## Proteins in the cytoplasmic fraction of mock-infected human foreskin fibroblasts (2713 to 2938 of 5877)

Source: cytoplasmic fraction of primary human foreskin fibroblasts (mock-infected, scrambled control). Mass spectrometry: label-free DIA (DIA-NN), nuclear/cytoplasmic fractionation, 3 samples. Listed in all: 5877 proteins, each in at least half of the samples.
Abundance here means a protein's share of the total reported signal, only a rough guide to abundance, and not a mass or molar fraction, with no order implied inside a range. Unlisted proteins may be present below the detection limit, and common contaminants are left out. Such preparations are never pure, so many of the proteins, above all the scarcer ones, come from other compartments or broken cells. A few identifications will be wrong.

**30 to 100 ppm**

| gene | protein name | annotated in |
| --- | --- | --- |
| AACS | Acetoacetyl-CoA synthetase | cytoplasm and cytosol |
| AAMP | Angio-associated migratory cell protein | cell membrane and cytoplasm |
| AAR2 | Protein AAR2 homolog |  |
| ABHD12 | Lysophosphatidylserine lipase ABHD12 | endoplasmic reticulum |
| ABR | Active breakpoint cluster region-related protein | cell projection and dendritic spine |
| ACYP1 | Acylphosphatase-1 |  |
| ADGRE5 | Adhesion G protein-coupled receptor E5 | cell membrane and secreted |
| ADI1 | Acireductone dioxygenase | cytoplasm and nucleus |
| ADO | 2-aminoethanethiol dioxygenase |  |
| AGAP3 | Arf-GAP with GTPase, ANK repeat and PH domain-containing protein 3 | cytoplasm |
| AIFM2 | Ferroptosis suppressor protein 1 | lipid droplet and cell membrane |
| AK6 | Adenylate kinase isoenzyme 6 | cytoplasm and nucleus |
| ALG5 | Dolichyl-phosphate beta-glucosyltransferase | endoplasmic reticulum |
| ANKLE2 | Ankyrin repeat and LEM domain-containing protein 2 | endoplasmic reticulum |
| ANKRD17/ANKHD1 | Ankyrin repeat domain-containing protein 17 | cytoplasm and nucleus |
| ARGLU1 | Arginine and glutamate-rich protein 1 | nucleus and chromosome |
| ARHGEF17 | Rho guanine nucleotide exchange factor 17 |  |
| ARIH1 | E3 ubiquitin-protein ligase ARIH1 | cytoplasm and nucleus |
| ARMC8 | Armadillo repeat-containing protein 8 | nucleus and cytoplasm |
| ARRB1 | Beta-arrestin-1 | cytoplasm and nucleus |
| ATG12 | Ubiquitin-like protein ATG12 | cytoplasm and preautophagosomal structure membrane |
| ATP6V0A1 | V-type proton ATPase 116 kDa subunit a 1 | cytoplasmic vesicle and clathrin-coated vesicle membrane |
| BRD4 | Bromodomain-containing protein 4 | nucleus and chromosome |
| C11orf54 | Ester hydrolase C11orf54 | nucleus and cytoplasm |
| CBLB | E3 ubiquitin-protein ligase CBL-B | cytoplasm |
| CD2AP | CD2-associated protein | cytoplasm and cytoskeleton |
| CEMIP | Cell migration-inducing and hyaluronan-binding protein | nucleus and cytoplasm |
| CFAP20 | Cilia- and flagella-associated protein 20 | nucleus and cytoplasm |
| CHERP | Calcium homeostasis endoplasmic reticulum protein | cytoplasm and perinuclear region |
| CHID1 | Chitinase domain-containing protein 1 | secreted and lysosome |
| CHLSN | Protein cholesin | secreted |
| CHMP5 | Charged multivesicular body protein 5 | cytoplasm and cytosol |
| COG3 | Conserved oligomeric Golgi complex subunit 3 | Golgi |
| COLEC12 | Collectin-12 | membrane |
| COMMD3 | COMM domain-containing protein 3 | cytoplasm and nucleus |
| COX7A2L | Cytochrome c oxidase subunit 7A2-like, mitochondrial | mitochondrion |
| CRYBG1 | Beta/gamma crystallin domain-containing protein 1 |  |
| CST3 | Cystatin-C | secreted |
| CYP27A1 | Sterol 26-hydroxylase, mitochondrial | mitochondrion |
| DAPK3 | Death-associated protein kinase 3 | nucleus and pml body |
| DCXR | L-xylulose reductase | membrane |
| DEGS1 | Sphingolipid delta(4)-desaturase DES1 | mitochondrion and endoplasmic reticulum |
| DENND10P1/DENND10 | Putative DENN domain-containing protein 10 B | late endosome |
| DGKA | Diacylglycerol kinase alpha | cytoplasm and cytosol |
| DHRS4L2/DHRS4 | Dehydrogenase/reductase SDR family member 4-like 2 | secreted |
| DHX36 | ATP-dependent DNA/RNA helicase DHX36 | nucleus and cytoplasm |
| DNAH9 | Dynein axonemal heavy chain 9 | cytoplasm and cytoskeleton |
| DNAJC9 | DnaJ homolog subfamily C member 9 | nucleus and cytoplasm |
| DTNB/DTNA | Dystrobrevin beta | cytoplasm and postsynaptic density |
| DUT | Deoxyuridine 5'-triphosphate nucleotidohydrolase, mitochondrial | nucleus and mitochondrion |
| EI24 | Etoposide-induced protein 2.4 homolog | nucleus and cytoplasm |
| EIF2B1 | Translation initiation factor eIF2B subunit alpha | cytoplasm and cytosol |
| EMC4 | ER membrane protein complex subunit 4 | endoplasmic reticulum |
| EMC8 | ER membrane protein complex subunit 8 | endoplasmic reticulum |
| EXOC8 | Exocyst complex component 8 | cytoplasm and perinuclear region |
| F8A1 | 40-kDa huntingtin-associated protein | cytoplasm and nucleus |
| FADS1 | Acyl-CoA (8-3)-desaturase | endoplasmic reticulum and mitochondrion |
| FBXO22 | F-box only protein 22 | cytoplasm and nucleus |
| FBXO44 | F-box only protein 44 |  |
| FHIP2A | FHF complex subunit HOOK interacting protein 2A |  |
| FILIP1L | Filamin A-interacting protein 1-like | cytoplasm and membrane |
| FKBP15 | FK506-binding protein 15 | cytoplasm and cell projection |
| FLOT2 | Flotillin-2 | cell membrane and membrane |
| FLYWCH2 | FLYWCH family member 2 |  |
| FMR1 | Fragile X messenger ribonucleoprotein 1 | cytoplasm and cytoplasmic ribonucleoprotein granule |
| FTO | Alpha-ketoglutarate-dependent dioxygenase FTO | nucleus and cytoplasm |
| GAMT | Guanidinoacetate N-methyltransferase |  |
| GGPS1 | Geranylgeranyl pyrophosphate synthase | cytoplasm and perinuclear region |
| GNPDA2 | Glucosamine-6-phosphate deaminase 2 | cytoplasm |
| GOLGA4 | Golgin subfamily A member 4 | cytoplasm and Golgi |
| GOLGB1 | Golgin subfamily B member 1 | Golgi |
| HDAC6 | Protein deacetylase HDAC6 | cytoplasm and cytoskeleton |
| HDGFL3 | Hepatoma-derived growth factor-related protein 3 | nucleus |
| HECTD1 | E3 ubiquitin-protein ligase HECTD1 |  |
| HINT2 | Adenosine 5'-monophosphoramidase HINT2 | mitochondrion |
| HOMER3 | Homer protein homolog 3 | cytoplasm and postsynaptic density |
| HTT | Huntingtin | cytoplasm and nucleus |
| ICAM1 | Intercellular adhesion molecule 1 | membrane |
| IFRD2 | Interferon-related developmental regulator 2 |  |
| IFT27 | Intraflagellar transport protein 27 homolog | cell projection and cilium |
| IMPDH1 | Inosine-5'-monophosphate dehydrogenase 1 | cytoplasm and nucleus |
| IPO11 | Importin-11 | cytoplasm and nucleus |
| JAM3 | Junctional adhesion molecule C | cell membrane and cell junction |
| KANK1 | KN motif and ankyrin repeat domain-containing protein 1 | cytoplasm and cell cortex |
| KIF2A | Kinesin-like protein KIF2A | cytoplasm and cytoskeleton |
| L2HGDH | L-2-hydroxyglutarate dehydrogenase, mitochondrial | mitochondrion |
| LARS2 | Leucine--tRNA ligase, mitochondrial | mitochondrion |
| LCMT1 | Leucine carboxyl methyltransferase 1 |  |
| LGMN | Legumain | lysosome |
| LIG3 | DNA ligase 3 | mitochondrion and nucleus |
| LRRC57 | Leucine-rich repeat-containing protein 57 | membrane |
| LZTFL1 | Leucine zipper transcription factor-like protein 1 | cytoplasm |
| MAN2A1 | Alpha-mannosidase 2 | Golgi |
| MAN2C1 | Alpha-mannosidase 2C1 | cytoplasm |
| MAP3K2 | Mitogen-activated protein kinase kinase kinase 2 | cytoplasm and nucleus |
| MAP4K5 | Mitogen-activated protein kinase kinase kinase kinase 5 | cytoplasm |
| MCM2 | DNA replication licensing factor MCM2 | nucleus and chromosome |
| MCOLN1 | Mucolipin-1 | late endosome membrane and lysosome |
| METTL1 | tRNA (guanine-N(7)-)-methyltransferase | nucleus |
| MIA3 | Transport and Golgi organization protein 1 homolog | endoplasmic reticulum |
| MINPP1 | Multiple inositol polyphosphate phosphatase 1 | endoplasmic reticulum and secreted |
| MIPEP | Mitochondrial intermediate peptidase | mitochondrion |
| MMP3 | Stromelysin-1 | secreted and extracellular space |
| MON2 | Protein MON2 homolog | early endosome membrane |
| MPC2 | Mitochondrial pyruvate carrier 2 | mitochondrion |
| MRPL13 | Large ribosomal subunit protein uL13m | mitochondrion |
| MRPL2 | Large ribosomal subunit protein uL2m | mitochondrion |
| MRPL34 | Large ribosomal subunit protein bL34m | mitochondrion |
| MRPL40 | Large ribosomal subunit protein mL40 | mitochondrion |
| MRPL41 | Large ribosomal subunit protein mL41 | mitochondrion |
| MRPL44 | Large ribosomal subunit protein mL44 | mitochondrion |
| MRPL49 | Large ribosomal subunit protein mL49 | mitochondrion |
| MRPL58 | Large ribosomal subunit protein mL62 | mitochondrion |
| MRTO4 | mRNA turnover protein 4 homolog | nucleus and nucleolus |
| MSI2 | RNA-binding protein Musashi homolog 2 | cytoplasm |
| MYO1F/MYO1E | Unconventional myosin-If |  |
| MYO6 | Unconventional myosin-VI | Golgi and nucleus |
| NCS1 | Neuronal calcium sensor 1 | Golgi and postsynaptic density |
| NDUFAF4 | NADH dehydrogenase [ubiquinone] 1 alpha subcomplex assembly factor 4 | mitochondrion and membrane |
| NDUFB5 | NADH dehydrogenase [ubiquinone] 1 beta subcomplex subunit 5, mitochondrial | mitochondrion |
| NDUFB8 | NADH dehydrogenase [ubiquinone] 1 beta subcomplex subunit 8, mitochondrial | mitochondrion |
| NDUFS6 | NADH dehydrogenase [ubiquinone] iron-sulfur protein 6, mitochondrial | mitochondrion |
| NFU1 | NFU1 iron-sulfur cluster scaffold homolog, mitochondrial | mitochondrion and cytoplasm |
| NME7 | Nucleoside diphosphate kinase homolog 7 | cytoplasm and cytoskeleton |
| NOSIP | Nitric oxide synthase-interacting protein | cytoplasm and nucleus |
| NTAN1 | Protein N-terminal asparagine amidohydrolase | cytoplasm |
| NUDT16 | U8 snoRNA-decapping enzyme | nucleus and nucleoplasm |
| NUDT3 | Diphosphoinositol polyphosphate phosphohydrolase 1 | cytoplasm and nucleus |
| NUFIP2 | FMR1-interacting protein NUFIP2 | nucleus and cytoplasm |
| NUP88 | Nuclear pore complex protein Nup88 | nucleus and nuclear pore complex |
| OGFR | Opioid growth factor receptor | cytoplasm and nucleus |
| OPA3 | Optic atrophy 3 protein | mitochondrion |
| OSBPL5 | Oxysterol-binding protein-related protein 5 | endoplasmic reticulum |
| OXTR | Oxytocin receptor | cell membrane |
| PCYOX1L | Prenylcysteine oxidase 1-like | secreted |
| PDLIM4 | PDZ and LIM domain protein 4 | cytoplasm and cytoskeleton |
| PDPR | Pyruvate dehydrogenase phosphatase regulatory subunit, mitochondrial | mitochondrion |
| PHRF1 | PHD and RING finger domain-containing protein 1 |  |
| PLA2G4C | Cytosolic phospholipase A2 gamma | cell membrane and endoplasmic reticulum |
| POLR2B | DNA-directed RNA polymerase II subunit RPB2 | nucleus |
| PPP2R5E | Serine/threonine-protein phosphatase 2A 56 kDa regulatory subunit epsilon isoform | cytoplasm |
| PRNP | Major prion protein | cell membrane and Golgi |
| PROCR | Endothelial protein C receptor | membrane |
| PSME4 | Proteasome activator complex subunit 4 | cytoplasm and cytosol |
| PTPRA | Receptor-type tyrosine-protein phosphatase alpha | cell membrane and cell junction |
| QTRT2 | Queuine tRNA-ribosyltransferase accessory subunit 2 | cytoplasm and mitochondrion |
| RABAC1 | Prenylated Rab acceptor protein 1 | cell membrane and cytoplasm |
| RABIF | Guanine nucleotide exchange factor MSS4 |  |
| RBBP4/RBBP7 | Histone-binding protein RBBP4 | nucleus and chromosome |
| RFLNB | Refilin-B | cytoplasm and cytoskeleton |
| RIGI | Antiviral innate immune response receptor RIG-I | cytoplasm and cell projection |
| RIPK2 | Receptor-interacting serine/threonine-protein kinase 2 | cytoplasm and cell membrane |
| RNF213 | E3 ubiquitin-protein ligase RNF213 | cytoplasm and cytosol |
| RNMT | mRNA cap guanine-N(7) methyltransferase | nucleus |
| RRM2B | Ribonucleoside-diphosphate reductase subunit M2 B | cytoplasm and nucleus |
| RTF1 | RNA polymerase-associated protein RTF1 homolog | nucleus and nucleoplasm |
| RUSF1 | RUS family member 1 | membrane |
| RWDD1 | RWD domain-containing protein 1 |  |
| SCPEP1 | Retinoid-inducible serine carboxypeptidase | secreted |
| SDC4 | Syndecan-4 | membrane and secreted |
| SEC23B | Protein transport protein Sec23B | cytoplasmic vesicle and copii-coated vesicle membrane |
| SELENOI | Ethanolaminephosphotransferase 1 | endoplasmic reticulum |
| SETD7 | Histone-lysine N-methyltransferase SETD7 | nucleus and chromosome |
| SF3B1 | Splicing factor 3B subunit 1 | nucleus |
| SH3BP2 | SH3 domain-binding protein 2 |  |
| SHC1 | SHC-transforming protein 1 | cytoplasm and cell junction |
| SKIC2 | Superkiller complex protein 2 | nucleus and cytoplasm |
| SLC30A9 | Proton-coupled zinc antiporter SLC30A9, mitochondrial | mitochondrion and nucleus |
| SLC33A1 | Acetyl-coenzyme A transporter 1 | endoplasmic reticulum |
| SLC49A4 | Solute carrier family 49 member 4 | lysosome |
| SLC52A2 | Solute carrier family 52, riboflavin transporter, member 2 | cell membrane |
| SMAD3 | Mothers against decapentaplegic homolog 3 | cytoplasm and nucleus |
| SMAP1 | Stromal membrane-associated protein 1 | cell membrane |
| SMG9 | Nonsense-mediated mRNA decay factor SMG9 |  |
| SMN1 | Survival motor neuron protein | nucleus and gem |
| SMPD1 | Sphingomyelin phosphodiesterase | lysosome and lipid droplet |
| SNRNP200 | U5 small nuclear ribonucleoprotein 200 kDa helicase | nucleus |
| SNRPA1 | U2 small nuclear ribonucleoprotein A' | nucleus |
| SOS1 | Son of sevenless homolog 1 |  |
| SRA1 | Steroid receptor RNA activator 1 | nucleus and cytoplasm |
| SRC | Proto-oncogene tyrosine-protein kinase Src | cell membrane and mitochondrion |
| SRGAP1 | SLIT-ROBO Rho GTPase-activating protein 1 |  |
| SRSF4 | Serine/arginine-rich splicing factor 4 | nucleus |
| SSU72 | RNA polymerase II subunit A C-terminal domain phosphatase SSU72 | nucleus and cytoplasm |
| STAMBP | STAM-binding protein | nucleus and membrane |
| STRN3 | Striatin-3 | cytoplasm and membrane |
| STXBP3 | Syntaxin-binding protein 3 | cytoplasm and cytosol |
| SUDS3 | Sin3 histone deacetylase corepressor complex component SDS3 | nucleus |
| SYNC | Syncoilin | cytoplasm and perinuclear region |
| SYNJ2 | Synaptojanin-2 | cytoplasm and cell membrane |
| TBC1D2 | TBC1 domain family member 2A | cytoplasm and cytoplasmic vesicle |
| TBC1D20 | TBC1 domain family member 20 | membrane |
| TGOLN2 | Trans-Golgi network integral membrane protein 2 | cell membrane and Golgi |
| TIA1 | Cytotoxic granule associated RNA binding protein TIA1 | nucleus and cytoplasm |
| TMED1 | Transmembrane emp24 domain-containing protein 1 | cell membrane and endoplasmic reticulum |
| TMED4 | Transmembrane emp24 domain-containing protein 4 | endoplasmic reticulum |
| TMEM131 | Transmembrane protein 131 | membrane |
| TMEM14C | Transmembrane protein 14C | mitochondrion |
| TMEM65 | Transmembrane protein 65 | cell membrane and mitochondrion |
| TMT1A | Thiol S-methyltransferase TMT1A | lipid droplet and endoplasmic reticulum |
| TOMM22 | Mitochondrial import receptor subunit TOM22 homolog | mitochondrion |
| TRMT10C | tRNA methyltransferase 10 homolog C | mitochondrion |
| TRUB1 | Pseudouridylate synthase TRUB1 | nucleus and cytoplasm |
| TUBGCP2 | Gamma-tubulin complex component 2 | cytoplasm and cytoskeleton |
| TXNRD2 | Thioredoxin reductase 2, mitochondrial | mitochondrion |
| U2SURP | U2 snRNP-associated SURP motif-containing protein | nucleus |
| UBE2H | Ubiquitin-conjugating enzyme E2 H |  |
| UBXN2A | UBX domain-containing protein 2A | Golgi and endoplasmic reticulum |
| UBXN6 | UBX domain-containing protein 6 | cytoplasm and cytosol |
| UCHL5 | Ubiquitin carboxyl-terminal hydrolase isozyme L5 | cytoplasm and nucleus |
| USP24 | Ubiquitin carboxyl-terminal hydrolase 24 |  |
| USP47 | Ubiquitin carboxyl-terminal hydrolase 47 | cytoplasm |
| VAMP7 | Vesicle-associated membrane protein 7 | cytoplasmic vesicle and secretory vesicle membrane |
| VCPIP1 | Deubiquitinating protein VCPIP1 | nucleus and cytoplasm |
| VPS26C | Vacuolar protein sorting-associated protein 26C | endosome |
| VPS28 | Vacuolar protein sorting-associated protein 28 homolog | cell membrane and late endosome membrane |
| VPS36 | Vacuolar protein-sorting-associated protein 36 | cytoplasm and endosome |
| VPS41 | Vacuolar protein sorting-associated protein 41 homolog | endosome membrane and late endosome membrane |
| WDR26 | WD repeat-containing protein 26 | cytoplasm and nucleus |
| WDR45 | WD repeat domain phosphoinositide-interacting protein 4 | preautophagosomal structure and cytoplasm |
| WFS1 | Wolframin | endoplasmic reticulum and cytoplasmic vesicle |
| WLS | Protein wntless homolog | Golgi and cytoplasmic vesicle membrane |
| ZC3H15 | Zinc finger CCCH domain-containing protein 15 | cytoplasm and nucleus |
| ZCCHC8 | Zinc finger CCHC domain-containing protein 8 | nucleus and nucleoplasm |
| ZFP36L1 | mRNA decay activator protein ZFP36L1 | nucleus and cytoplasm |
| ZNF622 | Cytoplasmic 60S subunit biogenesis factor ZNF622 | cytoplasm and nucleus |